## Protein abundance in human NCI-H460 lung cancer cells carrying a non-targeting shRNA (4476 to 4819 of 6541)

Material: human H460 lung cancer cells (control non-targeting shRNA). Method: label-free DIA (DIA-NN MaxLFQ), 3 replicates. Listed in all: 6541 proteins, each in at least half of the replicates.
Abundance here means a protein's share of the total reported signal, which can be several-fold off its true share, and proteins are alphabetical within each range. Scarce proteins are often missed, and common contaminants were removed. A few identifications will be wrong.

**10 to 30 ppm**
  AAR2
  ABCC1
  ABCD1
  ACTR6
  ADISSP
  AGAP3
  AGPAT3
  AHSP
  ALAD
  ALG2
  ALKBH4
  ANKRD54
  ANO6
  APAF1
  APOBEC3G
  ARFRP1
  ARK2N
  ARL4A
  ASPH
  ATAD2B
  ATG4C
  ATP1B2
  BAIAP2L1
  BIRC2
  BMI1
  BORCS5
  BPNT2
  BRD7
  BRPF1
  C11orf98
  C17orf75
  C19orf12
  C1GALT1
  C1orf50
  CALCOCO1
  CARD11
  CASP7
  CCDC117
  CCNC
  CD55
  CDCA3
  CDK13
  CDK8
  CENPT
  CHCHD5
  CHD3
  CHP1
  CHUK
  CLASRP
  CLK2
  CLN3
  CLSPN
  CNNM3
  COBLL1
  COG2
  COG3
  COMMD2
  COQ3
  COX15
  CWC25
  CYBA
  DDAH2
  DDHD2
  DECR2
  DENND4A
  DENND4C
  DHX35
  DIS3L
  DMAC2
  DMXL1
  DPCD
  DPF1
  DTWD1
  DTWD2
  DXO
  ECSIT
  EEF1AKMT2
  EEIG2
  EGLN1
  EIF1AD
  EIF4G3
  ELAPOR2
  EMC10
  EP300
  EPB41L3
  EPM2AIP1
  ERC1
  ERCC1
  ERCC6L
  ERGIC1
  ESPL1
  ETHE1
  FAAP100
  FAM241A
  FAM83D
  FAM91A1
  FBXO4
  FBXW11
  FCSK
  FERMT2
  FHIP1B
  FHIT
  FMNL1
  FMNL2
  FNDC3A
  FPGS
  FPGT
  FUCA1
  GATAD1
  GCC1
  GDE1
  GGA3
  GGT3P/GGT1
  GOLGA5
  GPAT4
  GPR89A/GPR89B
  GRAMD1A
  GYG2
  HARS2
  HAUS2
  HECTD3
  HECTD4
  HERC1
  HIP1R
  HMBOX1
  HMG20A
  IFRD1
  IKBIP
  ITCH
  KAT2A
  KAT8
  KATNB1
  KBTBD2
  KCTD15
  KCTD3
  KDM6A
  KIF13A
  KIF20B
  KLHL18
  KNL1
  KRI1
  LACTB
  LMBRD1
  LPCAT3
  LRCH1
  LRCH3
  LRPAP1
  LRRCC1
  LUZP1
  MAD2L1BP
  MAD2L2
  MALT1
  MAN1A1
  MAP1A
  MAP2K3
  MAP7
  MAPK8
  MASTL
  MBD1
  MCM10
  MED24
  MELK
  METTL15
  METTL2B
  MIB1
  MIGA2
  MINK1
  MLST8
  MMS22L
  MOCOS
  MRGBP
  MSMO1
  MT-ND5
  MTF2
  MTFR2
  MTM1
  MTMR9
  MUC1
  MYCBP2
  N4BP2
  NAV1
  NCKIPSD
  NCOR1
  NFIA
  NFKBIE
  NFU1
  NKAPD1
  NKTR
  NMT2
  NMU
  NOL4L
  NOPCHAP1
  NRDE2
  NSMAF
  NUBPL
  NUDT22
  OAS3
  OSBPL11
  PARP2
  PCIF1
  PDCD7
  PHAX
  PHF1
  PHF2
  PHLDB1
  PIAS1
  PIGG
  PIK3C2A
  PIKFYVE
  PIP5K1A
  PLA2G15
  PLXNB3
  PMS2
  PNISR
  PNPLA2
  POLR2M
  PPP1R21
  PPP3CC
  PRMT6
  PRORP
  PRRC1
  PSMC3IP
  PTGR3
  PTPN7
  PUS3
  QTRT2
  RAB3D
  RAD17
  RAD51C
  RAPGEF6
  RASA3
  RASSF7
  RDH14
  RECQL4
  REXO5
  RFFL
  RICTOR
  RINT1
  RNF2
  RNPC3
  RP9
  RPAP2
  RTN4IP1
  RUNX1
  RXRA
  SATB2
  SEPSECS
  SERF2
  SERINC1
  SETDB1
  SETMAR
  SFSWAP
  SLC12A2
  SLC2A3
  SLC30A5
  SLC30A6
  SLC33A1
  SLC38A7
  SLC39A14
  SMC1B
  SMG7
  SMG9
  SNTB2
  SNX17
  SORBS1
  SPECC1L
  SPTBN2
  SPTY2D1
  STK25
  STON2
  STRADA
  SUPT7L
  SYNRG
  SYTL1
  TAB1
  TAOK1
  TATDN3
  TAX1BP1
  TBC1D17
  TBC1D9B
  TCAF2
  TEFM
  TENT4B
  TFR2
  TIMELESS
  TLE5
  TMA16
  TMED2
  TMEM11
  TMEM135
  TMEM168
  TMEM245
  TMEM63A
  TNRC6B
  TRAPPC9
  TRIM13
  TRIM4
  TRIP11
  TRIP4
  TSEN2
  TSEN54
  TSPYL1
  TTC5
  TTL
  TVP23C/TVP23B
  TYK2
  TYW3
  UAP1L1
  UBL7
  UBN2
  UHRF1
  USF1
  USF2
  USP22
  VPS26C
  VPS37C
  VPS50
  VPS72
  VRK3
  WBP4
  WDR59
  WDR62
  WDR81
  WDR91
  XIAP
  YIPF6
  YJU2
  ZBTB11
  ZC3H7A
  ZDHHC5
  ZFPM1
  ZGPAT
  ZKSCAN8
  ZMYM2
  ZNF22
  ZNF280C
  ZNF316
  ZNF512B
  ZNF609
  ZNF691
  ZNF718
  ZNF768
  ZSWIM8
  ZWILCH